## eef-1B.2 Probable elongation factor 1-beta/1-delta 2 in Caenorhabditis elegans

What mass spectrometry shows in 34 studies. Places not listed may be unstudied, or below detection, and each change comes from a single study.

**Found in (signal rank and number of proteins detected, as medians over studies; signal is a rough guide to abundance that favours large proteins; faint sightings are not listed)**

• gonad: #31 of 2500 (1 study)
• intestine: #35 of 2100 (1 study)
• L4 larva: #61 of 3800 (2 studies, 60 to 62)
• whole body: #71 of 4700 (9 studies, middle half 54 to 160)
• whole organism: #86 of 3800 (7 studies, 32 to 250)
• gravid adult: #91 of 3400 (1 study)
• whole animal: #130 of 4300 (5 studies, 81 to 1300)
• germline: #56 of 720 (1 study)
• young adult: #150 of 3000 (4 studies, 42 to 400)
• adult worm: #130 of 2100 (1 study)
• whole worm: #140 of 1400 (1 study)
• larva: #240 of 3300 (1 study)
• dauer larva: #420 of 3100 (1 study)

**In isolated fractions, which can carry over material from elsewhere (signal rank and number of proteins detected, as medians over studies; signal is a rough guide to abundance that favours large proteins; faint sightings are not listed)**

• L4 larva, mitochondria: #76 of 5900 (1 study)
• whole animal, polysomes: #110 of 2900 (1 study)
• whole-animal lysate, soluble fraction: #140 of 4000 (1 study)
• whole-animal lysate, insoluble fraction: #210 of 2700 (1 study)
• whole animal, insoluble fraction: #270 of 3900 (1 study)
• larva, soluble fraction: #180 of 790 (1 study)

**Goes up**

• L3 larvae (exiting dauer) vs dauer larvae — whole daf-2(e1370) mutant Caenorhabditis elegans larvae — 2.2-fold (n=3)

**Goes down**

• day 6 vs day 0, wild type — insoluble protein aggregates from Caenorhabditis elegans — 2.5-fold (n=3)
• rpn-6 RNAi vs empty vector RNAi — whole day 5 adult Caenorhabditis elegans worms — 1.9-fold (n=3)

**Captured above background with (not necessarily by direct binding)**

• anti-Lys48-linked polyubiquitin IP vs anti-FLAG control IP — immunoprecipitates from wild-type Caenorhabditis elegans at day 5 of adulthood — 6.1-fold (n=3)